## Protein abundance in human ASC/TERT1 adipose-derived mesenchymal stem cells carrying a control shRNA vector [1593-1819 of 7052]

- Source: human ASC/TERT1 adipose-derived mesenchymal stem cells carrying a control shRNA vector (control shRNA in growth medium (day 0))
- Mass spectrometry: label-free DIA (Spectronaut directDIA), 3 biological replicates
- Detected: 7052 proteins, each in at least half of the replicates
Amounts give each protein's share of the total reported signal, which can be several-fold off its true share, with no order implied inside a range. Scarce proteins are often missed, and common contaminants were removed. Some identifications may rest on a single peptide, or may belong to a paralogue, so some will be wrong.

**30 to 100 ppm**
- ACAA1, 3-ketoacyl-CoA thiolase, peroxisomal
- ADCY3, Adenylate cyclase type 3
- ADPGK, ADP-dependent glucokinase
- ADRM1, Proteasomal ubiquitin receptor ADRM1
- ADSL, Adenylosuccinate lyase
- AGPS, Alkyldihydroxyacetonephosphate synthase, peroxisomal
- AIP, AH receptor-interacting protein
- AKT1S1, Proline-rich AKT1 substrate 1
- ARGLU1, Arginine and glutamate-rich protein 1
- ARHGEF17, Rho guanine nucleotide exchange factor 17
- ATP5MG, ATP synthase F(0) complex subunit g, mitochondrial
- ATP6V1C1, V-type proton ATPase subunit C 1
- AURKAIP1, Small ribosomal subunit protein mS38
- BAX, Apoptosis regulator BAX
- BCKDHA, 2-oxoisovalerate dehydrogenase subunit alpha, mitochondrial
- BCKDHB, 2-oxoisovalerate dehydrogenase subunit beta, mitochondrial
- BOLA2, BolA-like protein 2
- CACNA2D1, Voltage-dependent calcium channel subunit alpha-2/delta-1
- CASP8AP2, CASP8-associated protein 2
- CCDC188, Coiled-coil domain-containing protein 188
- CDC42BPB, Serine/threonine-protein kinase MRCK beta
- CDC5L, Cell division cycle 5-like protein
- CHD4, Chromodomain-helicase-DNA-binding protein 4
- CHMP1A, Charged multivesicular body protein 1a
- CHP1, Calcineurin B homologous protein 1
- CKAP5, Cytoskeleton-associated protein 5
- CNPY3, Protein canopy homolog 3
- COPS3, COP9 signalosome complex subunit 3
- COPZ2, Coatomer subunit zeta-2
- CSTF2, Cleavage stimulation factor subunit 2
- CYB5A, Cytochrome b5
- DDX21, Nucleolar RNA helicase 2
- DDX42, ATP-dependent RNA helicase DDX42
- DDX46, Probable ATP-dependent RNA helicase DDX46
- DENR, Density-regulated protein
- DFFA, DNA fragmentation factor subunit alpha
- DNPEP, Aspartyl aminopeptidase
- DR1, Protein Dr1
- DRG2, Developmentally-regulated GTP-binding protein 2
- DUSP3, Dual specificity protein phosphatase 3
- DYNLL1, Dynein light chain 1, cytoplasmic
- ECPAS, Proteasome adapter and scaffold protein ECM29
- EDC4, Enhancer of mRNA-decapping protein 4
- EIF1AX, Eukaryotic translation initiation factor 1A, X-chromosomal
- EIF2A, Eukaryotic translation initiation factor 2A
- EMC1, ER membrane protein complex subunit 1
- ENOPH1, Enolase-phosphatase E1
- EPHX1, Epoxide hydrolase 1
- EPN1, Epsin-1
- EPS15, Epidermal growth factor receptor substrate 15
- ERCC5, DNA excision repair protein ERCC-5
- EXOC3, Exocyst complex component 3
- EXOC7, Exocyst complex component 7
- FAHD2A, Oxaloacetate tautomerase FAHD2A, mitochondrial
- FAM114A2, Protein FAM114A2
- FKBP14, Peptidyl-prolyl cis-trans isomerase FKBP14
- FKBP15, FK506-binding protein 15
- FNTA, Protein farnesyltransferase/geranylgeranyltransferase type-1 subunit alpha
- FSTL1, Follistatin-related protein 1
- FTH1, Ferritin heavy chain
- GAPVD1, GTPase-activating protein and VPS9 domain-containing protein 1
- GCLM, Glutamate--cysteine ligase regulatory subunit
- GFPT2, Glutamine--fructose-6-phosphate aminotransferase [isomerizing] 2
- GLT8D1, Glycosyltransferase 8 domain-containing protein 1
- GMFB, Glia maturation factor beta
- GNB4, Guanine nucleotide-binding protein subunit beta-4
- GNG12, Guanine nucleotide-binding protein G(I)/G(S)/G(O) subunit gamma-12
- GOLGA2, Golgin subfamily A member 2
- GSDMD, Gasdermin-D
- GSTK1, Glutathione S-transferase kappa 1
- GUK1, Guanylate kinase
- H1-0, Histone H1.0
- HARS2, Histidine--tRNA ligase, mitochondrial
- HEATR1, HEAT repeat-containing protein 1
- HK2, Hexokinase-2
- IDH3B, Isocitrate dehydrogenase [NAD] subunit beta, mitochondrial
- IDH3G, Isocitrate dehydrogenase [NAD] subunit gamma, mitochondrial
- IFI35, Interferon-induced 35 kDa protein
- IGBP1, Immunoglobulin-binding protein 1
- ILVBL, 2-hydroxyacyl-CoA lyase 2
- IRS2, Insulin receptor substrate 2
- IST1, IST1 homolog
- ITGA3, Integrin alpha-3
- KLC4, Kinesin light chain 4
- LIPA, Lysosomal acid lipase/cholesteryl ester hydrolase
- MACF1, Microtubule-actin cross-linking factor 1, isoforms 1/2/3/4/5
- MAGED2, Melanoma-associated antigen D2
- MAP1S, Microtubule-associated protein 1S
- MAP4K4, Mitogen-activated protein kinase kinase kinase kinase 4
- MAP7D1, MAP7 domain-containing protein 1
- ME2, NAD-dependent malic enzyme, mitochondrial
- MFGE8, Lactadherin
- MLLT1, Protein ENL
- MPRIP, Myosin phosphatase Rho-interacting protein
- MRPL39, Large ribosomal subunit protein mL39
- MRPS23, Small ribosomal subunit protein mS23
- MTHFD1L, Monofunctional C1-tetrahydrofolate synthase, mitochondrial
- MYO1E, Unconventional myosin-Ie
- NAGA, Alpha-N-acetylgalactosaminidase
- NAT10, RNA cytidine acetyltransferase
- NCSTN, Nicastrin
- NDUFA10, NADH dehydrogenase [ubiquinone] 1 alpha subcomplex subunit 10, mitochondrial
- NDUFA2, NADH dehydrogenase [ubiquinone] 1 alpha subcomplex subunit 2
- NDUFA3, NADH dehydrogenase [ubiquinone] 1 alpha subcomplex subunit 3
- NDUFA4, Cytochrome c oxidase subunit NDUFA4
- NDUFAB1, Acyl carrier protein, mitochondrial
- NDUFB9, NADH dehydrogenase [ubiquinone] 1 beta subcomplex subunit 9
- NECAP2, Adaptin ear-binding coat-associated protein 2
- NEK9, Serine/threonine-protein kinase Nek9
- NFKB2, Nuclear factor NF-kappa-B p100 subunit
- NIF3L1, NIF3-like protein 1
- NIT2, Omega-amidase NIT2
- NMT1, Glycylpeptide N-tetradecanoyltransferase 1
- NNT, NAD(P) transhydrogenase, mitochondrial
- NUP214, Nuclear pore complex protein Nup214
- NXN, Nucleoredoxin
- OPA1, Dynamin-like GTPase OPA1, mitochondrial
- OSTF1, Osteoclast-stimulating factor 1
- PAFAH1B3, Platelet-activating factor acetylhydrolase IB subunit alpha1
- PAPSS1, Bifunctional 3'-phosphoadenosine 5'-phosphosulfate synthase 1
- PCYT2, Ethanolamine-phosphate cytidylyltransferase
- PDCD10, Programmed cell death protein 10
- PDP1, [Pyruvate dehydrogenase [acetyl-transferring]]-phosphatase 1, mitochondrial
- PFDN6, Prefoldin subunit 6
- PGM5, Phosphoglucomutase-like protein 5
- PGP, Glycerol-3-phosphate phosphatase
- PHLDB1, Pleckstrin homology-like domain family B member 1
- PIGK, GPI-anchor transamidase
- PIP4K2A, Phosphatidylinositol 5-phosphate 4-kinase type-2 alpha
- PLCG1, 1-phosphatidylinositol 4,5-bisphosphate phosphodiesterase gamma-1
- PLCH1, 1-phosphatidylinositol 4,5-bisphosphate phosphodiesterase eta-1
- PLPBP, Pyridoxal phosphate homeostasis protein
- PLXNB2, Plexin-B2
- PMM2, Phosphomannomutase 2
- PMPCA, Mitochondrial-processing peptidase subunit alpha
- PNPT1, Polyribonucleotide nucleotidyltransferase 1, mitochondrial
- POLDIP2, Polymerase delta-interacting protein 2
- POTEI, POTE ankyrin domain family member I
- POTEKP, Putative beta-actin-like protein 3
- PPAT, Amidophosphoribosyltransferase
- PPID, Peptidyl-prolyl cis-trans isomerase D
- PPIE, Peptidyl-prolyl cis-trans isomerase E
- PPIL3, Peptidyl-prolyl cis-trans isomerase-like 3
- PPP2R5D, Serine/threonine-protein phosphatase 2A 56 kDa regulatory subunit delta isoform
- PPP3R1, Calcineurin subunit B type 1
- PRPF4, U4/U6 small nuclear ribonucleoprotein Prp4
- PSMD10, 26S proteasome non-ATPase regulatory subunit 10
- PTPN23, Tyrosine-protein phosphatase non-receptor type 23
- RAB21, Ras-related protein Rab-21
- RAB34, Ras-related protein Rab-34
- RAB3GAP2, Rab3 GTPase-activating protein non-catalytic subunit
- RABGGTA, Geranylgeranyl transferase type-2 subunit alpha
- RABL3, Rab-like protein 3
- RANBP3, Ran-binding protein 3
- RBFOX2, RNA binding protein fox-1 homolog 2
- RCC1, Regulator of chromosome condensation
- RELA, Transcription factor p65
- RNF126, E3 ubiquitin-protein ligase RNF126
- RPL36AL, Ribosomal protein eL42-like
- RPS23, Small ribosomal subunit protein uS12
- RPS29, Small ribosomal subunit protein uS14
- RRAS, Ras-related protein R-Ras
- RWDD1, RWD domain-containing protein 1
- SAE1, SUMO-activating enzyme subunit 1
- SAP18, Histone deacetylase complex subunit SAP18
- SART3, Spliceosome associated factor 3, U4/U6 recycling protein
- SCAMP2, Secretory carrier-associated membrane protein 2
- SCCPDH, Saccharopine dehydrogenase-like oxidoreductase
- SCD, Stearoyl-CoA desaturase
- SCFD1, Sec1 family domain-containing protein 1
- SCRIB, Protein scribble homolog
- SEC24A, Protein transport protein Sec24A
- SEPHS1, Selenide, water dikinase 1
- SEPTIN8, Septin-8
- SETD7, Histone-lysine N-methyltransferase SETD7
- SF3B4, Splicing factor 3B subunit 4
- SGSH, N-sulphoglucosamine sulphohydrolase
- SLC12A4, Solute carrier family 12 member 4
- SLIRP, SRA stem-loop-interacting RNA-binding protein, mitochondrial
- SLK, STE20-like serine/threonine-protein kinase
- SMAD3, Mothers against decapentaplegic homolog 3
- SMN1, Survival motor neuron protein
- SOD1, Superoxide dismutase [Cu-Zn]
- SPPL2A, Signal peptide peptidase-like 2A
- SRPRB, Signal recognition particle receptor subunit beta
- SSH2, Protein phosphatase Slingshot homolog 2
- SSRP1, FACT complex subunit SSRP1
- STAT3, Signal transducer and activator of transcription 3
- STX5, Syntaxin-5
- STXBP3, Syntaxin-binding protein 3
- SUCLA2, Succinate--CoA ligase [ADP-forming] subunit beta, mitochondrial
- SYAP1, Synapse-associated protein 1
- TGOLN2, Trans-Golgi network integral membrane protein 2
- TJP2, Tight junction protein 2
- TMA7, Translation machinery-associated protein 7
- TMED4, Transmembrane emp24 domain-containing protein 4
- TMEM167A, Protein kish-A
- TMEM214, Transmembrane protein 214
- TMEM260, Protein O-mannosyl-transferase TMEM260
- TMEM263, Transmembrane protein 263
- TMEM33, Transmembrane protein 33
- TPMT, Thiopurine S-methyltransferase
- TRIM25, E3 ubiquitin/ISG15 ligase TRIM25
- TRIP10, Cdc42-interacting protein 4
- TRIP6, Thyroid receptor-interacting protein 6
- TSG101, Tumor susceptibility gene 101 protein
- TSNAX, Translin-associated protein X
- TUBG1, Tubulin gamma-1 chain
- TXLNA, Alpha-taxilin
- UBE2Z, Ubiquitin-conjugating enzyme E2 Z
- UMPS, Uridine 5'-monophosphate synthase
- USP15, Ubiquitin carboxyl-terminal hydrolase 15
- USP7, Ubiquitin carboxyl-terminal hydrolase 7
- UTP14A, U3 small nucleolar RNA-associated protein 14 homolog A
- VAC14, Protein VAC14 homolog
- VASN, Vasorin
- VAT1L, Synaptic vesicle membrane protein VAT-1 homolog-like
- VPS4A, Vacuolar protein sorting-associated protein 4A
- WASHC4, WASH complex subunit 4
- WASL, Actin nucleation-promoting factor WASL
- WBP2, WW domain-binding protein 2
- WDR26, WD repeat-containing protein 26
- WIPF1, WAS/WASL-interacting protein family member 1
- XRN2, 5'-3' exoribonuclease 2
- YIPF4, Protein YIPF4
- YTHDF1, YTH domain-containing family protein 1
- ZNF326, DBIRD complex subunit ZNF326